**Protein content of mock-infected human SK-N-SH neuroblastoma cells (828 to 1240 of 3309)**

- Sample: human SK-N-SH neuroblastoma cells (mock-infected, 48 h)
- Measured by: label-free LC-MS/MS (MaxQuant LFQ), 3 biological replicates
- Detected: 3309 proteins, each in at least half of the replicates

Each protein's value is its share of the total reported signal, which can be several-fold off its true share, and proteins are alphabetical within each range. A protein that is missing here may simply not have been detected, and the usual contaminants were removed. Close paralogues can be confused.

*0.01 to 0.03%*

| Gene | Name |
| --- | --- |
| ABCE1 | ATP-binding cassette sub-family E member 1 |
| ABCF1 | ATP-binding cassette sub-family F member 1 |
| ABHD10 | Palmitoyl-protein thioesterase ABHD10, mitochondrial |
| ACOT9 | Acyl-coenzyme A thioesterase 9, mitochondrial |
| ACOX1 | Peroxisomal acyl-coenzyme A oxidase 1 |
| ACTL6A | Actin-like protein 6A |
| ADD1 | Alpha-adducin |
| ADNP | Activity-dependent neuroprotector homeobox protein |
| ADSS2 | Adenylosuccinate synthetase isozyme 2 |
| AGK | Acylglycerol kinase, mitochondrial |
| AGPS | Alkyldihydroxyacetonephosphate synthase, peroxisomal |
| AIMP2 | Aminoacyl tRNA synthase complex-interacting multifunctional protein 2 |
| AIP | AH receptor-interacting protein |
| AK3 | GTP:AMP phosphotransferase AK3, mitochondrial |
| AKAP12 | A-kinase anchor protein 12 |
| AKR1A1 | Aldo-keto reductase family 1 member A1 |
| ALDH6A1 | Methylmalonate-semialdehyde/malonate-semialdehyde dehydrogenase [acylating], mitochondrial |
| ALDOC | Fructose-bisphosphate aldolase C |
| ANGEL2 | Protein angel homolog 2 |
| ANXA11 | Annexin A11 |
| ANXA4 | Annexin A4 |
| ANXA7 | Annexin A7 |
| AP2M1 | AP-2 complex subunit mu |
| API5 | Apoptosis inhibitor 5 |
| APRT | Adenine phosphoribosyltransferase |
| ARHGAP1 | Rho GTPase-activating protein 1 |
| ARL8B | ADP-ribosylation factor-like protein 8B |
| ARPC1A | Actin-related protein 2/3 complex subunit 1A |
| ATP1B1 | Sodium/potassium-transporting ATPase subunit beta-1 |
| ATP5MG | ATP synthase F(0) complex subunit g, mitochondrial |
| ATP5PB | ATP synthase peripheral stalk subunit b, mitochondrial |
| ATXN2L | Ataxin-2-like protein |
| BAG2 | BAG family molecular chaperone regulator 2 |
| BAG6 | Large proline-rich protein BAG6 |
| BAZ1B | Tyrosine-protein kinase BAZ1B |
| BCAS2 | Pre-mRNA-splicing factor SPF27 |
| BLVRA | Biliverdin reductase A |
| BOLA2 | BolA-like protein 2 |
| BOP1 | Ribosome biogenesis protein BOP1 |
| BPNT1 | 3'(2'),5'-bisphosphate nucleotidase 1 |
| BRIX1 | Ribosome biogenesis protein BRX1 homolog |
| CAMK2D | Calcium/calmodulin-dependent protein kinase type II subunit delta |
| CAPN1 | Calpain-1 catalytic subunit |
| CAPZA2 | F-actin-capping protein subunit alpha-2 |
| CAT | Catalase |
| CBS | Cystathionine beta-synthase |
| CCAR1 | Cell division cycle and apoptosis regulator protein 1 |
| CCDC47 | PAT complex subunit CCDC47 |
| CD81 | CD81 antigen |
| CDC5L | Cell division cycle 5-like protein |
| CDH2 | Cadherin-2 |
| CDK1 | Cyclin-dependent kinase 1 |
| CDV3 | Protein CDV3 homolog |
| CELF1 | CUGBP Elav-like family member 1 |
| CHGA | Chromogranin-A |
| CHORDC1 | Cysteine and histidine-rich domain-containing protein 1 |
| CNDP2 | Cytosolic non-specific dipeptidase |
| COL18A1 | Collagen alpha-1(XVIII) chain |
| COL1A2 | Collagen alpha-2(I) chain |
| COLGALT1 | Procollagen galactosyltransferase 1 |
| COMT | Catechol O-methyltransferase |
| COPE | Coatomer subunit epsilon |
| COPG1 | Coatomer subunit gamma-1 |
| COPS2 | COP9 signalosome complex subunit 2 |
| COPS5 | COP9 signalosome complex subunit 5 |
| COPS6 | COP9 signalosome complex subunit 6 |
| COTL1 | Coactosin-like protein |
| CPNE1 | Copine-1 |
| CPOX | Oxygen-dependent coproporphyrinogen-III oxidase, mitochondrial |
| CPSF6 | Cleavage and polyadenylation specificity factor subunit 6 |
| CPSF7 | Cleavage and polyadenylation specificity factor subunit 7 |
| CRYBG1 | Beta/gamma crystallin domain-containing protein 1 |
| CSNK2A1/CSNK2A3 | Casein kinase II subunit alpha |
| CSNK2B | Casein kinase II subunit beta |
| CSTF2 | Cleavage stimulation factor subunit 2 |
| CTBP2 | C-terminal-binding protein 2 |
| CTSA | Lysosomal protective protein |
| CUTA | Protein CutA |
| CYC1 | Cytochrome c1, heme protein, mitochondrial |
| DBI | Acyl-CoA-binding protein |
| DDAH2 | Putative hydrolase DDAH2 |
| DDT/DDTL | D-dopachrome decarboxylase |
| DDX19A | ATP-dependent RNA helicase DDX19A |
| DDX23 | Probable ATP-dependent RNA helicase DDX23 |
| DDX27 | Probable ATP-dependent RNA helicase DDX27 |
| DDX42 | ATP-dependent RNA helicase DDX42 |
| DDX6 | Probable ATP-dependent RNA helicase DDX6 |
| DIABLO | Diablo IAP-binding mitochondrial protein |
| DNAJA2 | DnaJ homolog subfamily A member 2 |
| DNAJB11 | DnaJ homolog subfamily B member 11 |
| DNAJC8 | DnaJ homolog subfamily C member 8 |
| DNM1 | Dynamin-1 |
| DNM1L | Dynamin-1-like protein |
| DPP3 | Dipeptidyl peptidase 3 |
| DPYSL4 | Dihydropyrimidinase-related protein 4 |
| DTYMK | Thymidylate kinase |
| EDC4 | Enhancer of mRNA-decapping protein 4 |
| EDIL3 | EGF-like repeat and discoidin I-like domain-containing protein 3 |
| EEA1 | Early endosome antigen 1 |
| EEF1A2 | Elongation factor 1-alpha 2 |
| EHD1 | EH domain-containing protein 1 |
| EHD2 | EH domain-containing protein 2 |
| EIF2A | Eukaryotic translation initiation factor 2A |
| EIF3D | Eukaryotic translation initiation factor 3 subunit D |
| EIF3E | Eukaryotic translation initiation factor 3 subunit E |
| EIF3H | Eukaryotic translation initiation factor 3 subunit H |
| EIF3K | Eukaryotic translation initiation factor 3 subunit K |
| EIF4E | Eukaryotic translation initiation factor 4E |
| EIF4G2 | Eukaryotic translation initiation factor 4 gamma 2 |
| EIF5 | Eukaryotic translation initiation factor 5 |
| EIF5B | Eukaryotic translation initiation factor 5B |
| EMD | Emerin |
| EMILIN1 | EMILIN-1 |
| EML4 | Echinoderm microtubule-associated protein-like 4 |
| ETF1 | Eukaryotic peptide chain release factor subunit 1 |
| EWSR1 | RNA-binding protein EWS |
| FABP5 | Fatty acid-binding protein 5 |
| FAHD1 | Oxaloacetate tautomerase FAHD1, mitochondrial |
| FARSB | Phenylalanine--tRNA ligase beta subunit |
| FAU | Ubiquitin-like FUBI-ribosomal protein eS30 fusion protein |
| FERMT2 | Fermitin family homolog 2 |
| FKBP2 | Peptidyl-prolyl cis-trans isomerase FKBP2 |
| FKBP3 | Peptidyl-prolyl cis-trans isomerase FKBP3 |
| FLOT2 | Flotillin-2 |
| GAA | Lysosomal alpha-glucosidase |
| GAR1 | H/ACA ribonucleoprotein complex subunit 1 |
| GFM1 | Elongation factor G, mitochondrial |
| GLB1 | Beta-galactosidase |
| GLOD4 | Glyoxalase domain-containing protein 4 |
| GLRX3 | Glutaredoxin-3 |
| GNAI3 | Guanine nucleotide-binding protein G(i) subunit alpha-3 |
| GNAQ | Guanine nucleotide-binding protein G(q) subunit alpha |
| GNG12 | Guanine nucleotide-binding protein G(I)/G(S)/G(O) subunit gamma-12 |
| GNPDA1 | Glucosamine-6-phosphate deaminase 1 |
| GNS | N-acetylglucosamine-6-sulfatase |
| GOT1 | Aspartate aminotransferase, cytoplasmic |
| GPD2 | Glycerol-3-phosphate dehydrogenase, mitochondrial |
| GRHPR | Glyoxylate reductase/hydroxypyruvate reductase |
| GRSF1 | G-rich sequence factor 1 |
| GSR | Glutathione reductase, mitochondrial |
| GTPBP4 | GTP-binding protein 4 |
| H1-3 | Histone H1.3 |
| H2AC21 | Histone H2A type 2-B |
| HDGFL2 | Hepatoma-derived growth factor-related protein 2 |
| HEXA | Beta-hexosaminidase subunit alpha |
| HGS | Hepatocyte growth factor-regulated tyrosine kinase substrate |
| HIBADH | 3-hydroxyisobutyrate dehydrogenase, mitochondrial |
| HIBCH | 3-hydroxyisobutyryl-CoA hydrolase, mitochondrial |
| HINT2 | Adenosine 5'-monophosphoramidase HINT2 |
| HLA-A | HLA class I histocompatibility antigen, A alpha chain |
| HMGB3 | High mobility group protein B3 |
| HMGN2 | Non-histone chromosomal protein HMG-17 |
| HNRNPLL | Heterogeneous nuclear ribonucleoprotein L-like |
| HPCAL1 | Hippocalcin-like protein 1 |
| HUWE1 | E3 ubiquitin-protein ligase HUWE1 |
| IDH3A | Isocitrate dehydrogenase [NAD] subunit alpha, mitochondrial |
| IDH3B | Isocitrate dehydrogenase [NAD] subunit beta, mitochondrial |
| IFI16 | Gamma-interferon-inducible protein 16 |
| IGF2R | Cation-independent mannose-6-phosphate receptor |
| IKBIP | Inhibitor of nuclear factor kappa-B kinase-interacting protein |
| IPO7 | Importin-7 |
| IPO9 | Importin-9 |
| ISOC1 | Isochorismatase domain-containing protein 1 |
| ITGA6 | Integrin alpha-6 |
| ITGAV | Integrin alpha-V |
| ITGB5 | Integrin beta-5 |
| ITPA | Inosine triphosphate pyrophosphatase |
| IVD | Isovaleryl-CoA dehydrogenase, mitochondrial |
| JPT1 | Jupiter microtubule associated homolog 1 |
| KCTD12 | BTB/POZ domain-containing protein KCTD12 |
| KIF21A | Kinesin-like protein KIF21A |
| KLC1 | Kinesin light chain 1 |
| KPNA2 | Importin subunit alpha-1 |
| KPNA4 | Importin subunit alpha-3 |
| KPNA6 | Importin subunit alpha-7 |
| LAMTOR1 | Ragulator complex protein LAMTOR1 |
| LAMTOR3 | Ragulator complex protein LAMTOR3 |
| LAMTOR5 | Ragulator complex protein LAMTOR5 |
| LARP1 | La-related protein 1 |
| LPP | Lipoma-preferred partner |
| LRP1 | Prolow-density lipoprotein receptor-related protein 1 |
| LRPAP1 | Alpha-2-macroglobulin receptor-associated protein |
| LRRC47 | Leucine-rich repeat-containing protein 47 |
| LSM2 | U6 snRNA-associated Sm-like protein LSm2 |
| LTA4H | Leukotriene A-4 hydrolase |
| LUC7L | Putative RNA-binding protein Luc7-like 1 |
| LUC7L3 | Luc7-like protein 3 |
| LYPLA2 | Acyl-protein thioesterase 2 |
| MAGED2 | Melanoma-associated antigen D2 |
| MAK16 | Protein MAK16 homolog |
| MCCC2 | Methylcrotonoyl-CoA carboxylase beta chain, mitochondrial |
| MCM5 | DNA replication licensing factor MCM5 |
| MESD | LRP chaperone MESD |
| METAP2 | Methionine aminopeptidase 2 |
| MOGS | Mannosyl-oligosaccharide glucosidase |
| MPRIP | Myosin phosphatase Rho-interacting protein |
| MPST | 3-mercaptopyruvate sulfurtransferase |
| MRE11 | Double-strand break repair protein MRE11 |
| MRPL15 | Large ribosomal subunit protein uL15m |
| MRPL3 | Large ribosomal subunit protein uL3m |
| MRPL37 | Large ribosomal subunit protein mL37 |
| MRPL47 | Large ribosomal subunit protein uL29m |
| MRPS22 | Small ribosomal subunit protein mS22 |
| MRPS27 | Small ribosomal subunit protein mS27 |
| MRTO4 | mRNA turnover protein 4 homolog |
| MSH2 | DNA mismatch repair protein Msh2 |
| MSH6 | DNA mismatch repair protein Msh6 |
| MT-CO2 | Cytochrome c oxidase subunit 2 |
| MTCH2 | Mitochondrial carrier homolog 2 |
| MTDH | Protein LYRIC |
| MTHFD1L | Monofunctional C1-tetrahydrofolate synthase, mitochondrial |
| MTX2 | Metaxin-2 |
| MYEF2 | Myelin expression factor 2 |
| MYG1 | MYG1 exonuclease |
| NAMPT | Nicotinamide phosphoribosyltransferase |
| NANS | N-acetylneuraminate-9-phosphate synthase |
| NAXE | NAD(P)H-hydrate epimerase |
| NCOA5 | Nuclear receptor coactivator 5 |
| NDUFA5 | NADH dehydrogenase [ubiquinone] 1 alpha subcomplex subunit 5 |
| NDUFA8 | NADH dehydrogenase [ubiquinone] 1 alpha subcomplex subunit 8 |
| NDUFB10 | NADH dehydrogenase [ubiquinone] 1 beta subcomplex subunit 10 |
| NDUFS2 | NADH dehydrogenase [ubiquinone] iron-sulfur protein 2, mitochondrial |
| NDUFV1 | NADH dehydrogenase [ubiquinone] flavoprotein 1, mitochondrial |
| NEDD8 | Ubiquitin-like protein NEDD8 |
| NIBAN2 | Protein Niban 2 |
| NIPSNAP2 | Protein NipSnap homolog 2 |
| NME4 | Nucleoside diphosphate kinase, mitochondrial |
| NOC2L | Nucleolar complex protein 2 homolog |
| NOP2 | 28S rRNA (cytosine(4447)-C(5))-methyltransferase |
| NPC2 | NPC intracellular cholesterol transporter 2 |
| NPLOC4 | Nuclear protein localization protein 4 homolog |
| NSFL1C | NSFL1 cofactor p47 |
| NUDT5 | ADP-sugar pyrophosphatase |
| NUP133 | Nuclear pore complex protein Nup133 |
| NUP214 | Nuclear pore complex protein Nup214 |
| NUP50 | Nuclear pore complex protein Nup50 |
| NUP88 | Nuclear pore complex protein Nup88 |
| NUP98 | Nuclear pore complex protein Nup98-Nup96 |
| NUTF2 | Nuclear transport factor 2 |
| OCIAD1 | OCIA domain-containing protein 1 |
| OLA1 | Obg-like ATPase 1 |
| OPA1 | Dynamin-like GTPase OPA1, mitochondrial |
| OTUB1 | Ubiquitin thioesterase OTUB1 |
| OXCT1 | Succinyl-CoA:3-ketoacid coenzyme A transferase 1, mitochondrial |
| P3H3 | Prolyl 3-hydroxylase 3 |
| P4HA2 | Prolyl 4-hydroxylase subunit alpha-2 |
| PABPN1/BCL2L2 | Polyadenylate-binding protein 2 |
| PAFAH1B2 | Platelet-activating factor acetylhydrolase IB subunit alpha2 |
| PALLD | Palladin |
| PAPSS1 | Bifunctional 3'-phosphoadenosine 5'-phosphosulfate synthase 1 |
| PAPSS2 | Bifunctional 3'-phosphoadenosine 5'-phosphosulfate synthase 2 |
| PBXIP1 | Pre-B-cell leukemia transcription factor-interacting protein 1 |
| PCNP | PEST proteolytic signal-containing nuclear protein |
| PCOLCE | Procollagen C-endopeptidase enhancer 1 |
| PCYOX1 | Prenylcysteine oxidase 1 |
| PDAP1 | 28 kDa heat- and acid-stable phosphoprotein |
| PDCD5 | Programmed cell death protein 5 |
| PDLIM1 | PDZ and LIM domain protein 1 |
| PEA15 | Astrocytic phosphoprotein PEA-15 |
| PEPD | Xaa-Pro dipeptidase |
| PFDN2 | Prefoldin subunit 2 |
| PFDN6 | Prefoldin subunit 6 |
| PFKP | ATP-dependent 6-phosphofructokinase, platelet type |
| PFN2 | Profilin-2 |
| PGLS | 6-phosphogluconolactonase |
| PGM1 | Phosphoglucomutase-1 |
| PITPNB | Phosphatidylinositol transfer protein beta isoform |
| PLD3 | 5'-3' exonuclease PLD3 |
| PLRG1 | Pleiotropic regulator 1 |
| PLXNB2 | Plexin-B2 |
| PNPT1 | Polyribonucleotide nucleotidyltransferase 1, mitochondrial |
| POGLUT3 | Protein O-glucosyltransferase 3 |
| POLDIP2 | Polymerase delta-interacting protein 2 |
| PPA2 | Inorganic pyrophosphatase 2, mitochondrial |
| PPME1 | Protein phosphatase methylesterase 1 |
| PPP1CB | Serine/threonine-protein phosphatase PP1-beta catalytic subunit |
| PPP2CB | Serine/threonine-protein phosphatase 2A catalytic subunit beta isoform |
| PPT1 | Palmitoyl-protein thioesterase 1 |
| PRCP | Lysosomal Pro-X carboxypeptidase |
| PREP | Prolyl endopeptidase |
| PRKAR1A | cAMP-dependent protein kinase type I-alpha regulatory subunit |
| PRKAR2A | cAMP-dependent protein kinase type II-alpha regulatory subunit |
| PRPF4 | U4/U6 small nuclear ribonucleoprotein Prp4 |
| PRPF40A | Pre-mRNA-processing factor 40 homolog A |
| PSAP | Prosaposin |
| PSAT1 | Phosphoserine aminotransferase |
| PSIP1 | PC4 and SFRS1-interacting protein |
| PSMB2 | Proteasome subunit beta type-2 |
| PSMB4 | Proteasome subunit beta type-4 |
| PSMB6 | Proteasome subunit beta type-6 |
| PSMB7 | Proteasome subunit beta type-7 |
| PSMD12 | 26S proteasome non-ATPase regulatory subunit 12 |
| PSMD14 | 26S proteasome non-ATPase regulatory subunit 14 |
| PSMD8 | 26S proteasome non-ATPase regulatory subunit 8 |
| PSME3 | Proteasome activator complex subunit 3 |
| PSPC1 | Paraspeckle component 1 |
| PTK7 | Inactive tyrosine-protein kinase 7 |
| PTRH2 | Peptidyl-tRNA hydrolase 2, mitochondrial |
| PURB | Transcriptional regulator protein Pur-beta |
| PYGB | Glycogen phosphorylase, brain form |
| RAB10 | Ras-related protein Rab-10 |
| RAB1B | Ras-related protein Rab-1B |
| RAB2A | Ras-related protein Rab-2A |
| RAD50 | DNA repair protein RAD50 |
| RAE1 | mRNA export factor RAE1 |
| RALA | Ras-related protein Ral-A |
| RAVER1 | Ribonucleoprotein PTB-binding 1 |
| RBFOX2 | RNA binding protein fox-1 homolog 2 |
| RBM25 | RNA-binding protein 25 |
| RBM39 | RNA-binding protein 39 |
| RDX | Radixin |
| RHOT2 | Mitochondrial Rho GTPase 2 |
| RO60 | RNA-binding protein RO60 |
| RPL37 | Large ribosomal subunit protein eL37 |
| RPL38 | Large ribosomal subunit protein eL38 |
| RPRD1B | Regulation of nuclear pre-mRNA domain-containing protein 1B |
| RRP12 | RRP12-like protein |
| SAP18 | Histone deacetylase complex subunit SAP18 |
| SAR1A | Small COPII coat GTPase SAR1A |
| SARNP | SAP domain-containing ribonucleoprotein |
| SART1 | U4/U6.U5 tri-snRNP-associated protein 1 |
| SART3 | Spliceosome associated factor 3, U4/U6 recycling protein |
| SCARB2 | Lysosome membrane protein 2 |
| SCRIB | Protein scribble homolog |
| SDHB | Succinate dehydrogenase [ubiquinone] iron-sulfur subunit, mitochondrial |
| SEC23B | Protein transport protein Sec23B |
| SEC23IP | SEC23-interacting protein |
| SEC24C | Protein transport protein Sec24C |
| SEPTIN6 | Septin-6 |
| SERPINB6 | Serpin B6 |
| SETDB1 | Histone-lysine N-methyltransferase SETDB1 |
| SF3A2 | Splicing factor 3A subunit 2 |
| SF3B4 | Splicing factor 3B subunit 4 |
| SF3B5 | Splicing factor 3B subunit 5 |
| SFXN3 | Sideroflexin-3 |
| SKIC8 | Superkiller complex protein 8 |
| SLC25A1 | Tricarboxylate transport protein, mitochondrial |
| SLC25A11 | Mitochondrial 2-oxoglutarate/malate carrier protein |
| SLC25A24 | Mitochondrial adenyl nucleotide antiporter SLC25A24 |
| SLC3A2 | Amino acid transporter heavy chain SLC3A2 |
| SMARCC1 | SWI/SNF complex subunit SMARCC1 |
| SMARCE1 | SWI/SNF-related matrix-associated actin-dependent regulator of chromatin subfamily E member 1 |
| SMC1A | Structural maintenance of chromosomes protein 1A |
| SMC3 | Structural maintenance of chromosomes protein 3 |
| SMS | Spermine synthase |
| SNRPF | Small nuclear ribonucleoprotein F |
| SNRPG/SNRPGP15 | Small nuclear ribonucleoprotein G |
| SNX1 | Sorting nexin-1 |
| SOD2 | Superoxide dismutase [Mn], mitochondrial |
| SON | Protein SON |
| SORD | Sorbitol dehydrogenase |
| SRI | Sorcin |
| SRM | Spermidine synthase |
| SRP68 | Signal recognition particle subunit SRP68 |
| SSBP1 | Single-stranded DNA-binding protein, mitochondrial |
| STAT1 | Signal transducer and activator of transcription 1-alpha/beta |
| STAU1 | Double-stranded RNA-binding protein Staufen homolog 1 |
| STUB1 | E3 ubiquitin-protein ligase CHIP |
| SUB1 | Activated RNA polymerase II transcriptional coactivator p15 |
| SUCLG1 | Succinate--CoA ligase [ADP/GDP-forming] subunit alpha, mitochondrial |
| SUCLG2 | Succinate--CoA ligase [GDP-forming] subunit beta, mitochondrial |
| SUGT1 | Protein SGT1 homolog |
| SUMF2 | Inactive C-alpha-formylglycine-generating enzyme 2 |
| SUMO1 | Small ubiquitin-related modifier 1 |
| SUPT5H | Transcription elongation factor SPT5 |
| SYNPO2 | Synaptopodin-2 |
| TACO1 | Translational activator of cytochrome c oxidase 1 |
| TAF15 | TATA-binding protein-associated factor 2N |
| TBCB | Tubulin-folding cofactor B |
| TBL3 | Transducin beta-like protein 3 |
| TCERG1 | Transcription elongation regulator 1 |
| TFAM | Transcription factor A, mitochondrial |
| TIMM13 | Mitochondrial import inner membrane translocase subunit Tim13 |
| TIMM44 | Mitochondrial import inner membrane translocase subunit TIM44 |
| TIMM9 | Mitochondrial import inner membrane translocase subunit Tim9 |
| TMED7/TICAM2 | Transmembrane emp24 domain-containing protein 7 |
| TMOD3 | Tropomodulin-3 |
| TOP2B | DNA topoisomerase 2-beta |
| TOR1AIP2 | Torsin-1A-interacting protein 2 |
| TPP1 | Tripeptidyl-peptidase 1 |
| TRA2A | Transformer-2 protein homolog alpha |
| TRMT10C | tRNA methyltransferase 10 homolog C |
| TRMT112 | Multifunctional methyltransferase subunit TRM112-like protein |
| TSFM | Elongation factor Ts, mitochondrial |
| TSN | Translin |
| TWF2 | Twinfilin-2 |
| TXNDC17 | Thioredoxin domain-containing protein 17 |
| TXNL1 | Thioredoxin-like protein 1 |
| TXNRD1 | Thioredoxin reductase 1, cytoplasmic |
| UAP1 | UDP-N-acetylhexosamine pyrophosphorylase |
| UBE2I | SUMO-conjugating enzyme UBC9 |
| UBE2L3 | Ubiquitin-conjugating enzyme E2 L3 |
| UBE2M | NEDD8-conjugating enzyme Ubc12 |
| UBQLN1 | Ubiquilin-1 |
| UCHL5 | Ubiquitin carboxyl-terminal hydrolase isozyme L5 |
| UQCRB | Cytochrome b-c1 complex subunit 7 |
| UQCRH | Cytochrome b-c1 complex subunit 6, mitochondrial |
| USO1 | General vesicular transport factor p115 |
| USP7 | Ubiquitin carboxyl-terminal hydrolase 7 |
| VAPA | Vesicle-associated membrane protein-associated protein A |
| VAPB | Vesicle-associated membrane protein-associated protein B/C |
| VPS29 | Vacuolar protein sorting-associated protein 29 |
| WDR12 | Ribosome biogenesis protein WDR12 |
| WDR18 | WD repeat-containing protein 18 |
| WDR43 | WD repeat-containing protein 43 |
| WDR5 | WD repeat-containing protein 5 |
| WDR82 | WD repeat-containing protein 82 |
| XRN2 | 5'-3' exoribonuclease 2 |
| YLPM1 | YLP motif-containing protein 1 |
| YTHDF3 | YTH domain-containing family protein 3 |
| ZC3H18 | Zinc finger CCCH domain-containing protein 18 |
| ZC3HAV1 | Zinc finger CCCH-type antiviral protein 1 |
| ZNF326 | DBIRD complex subunit ZNF326 |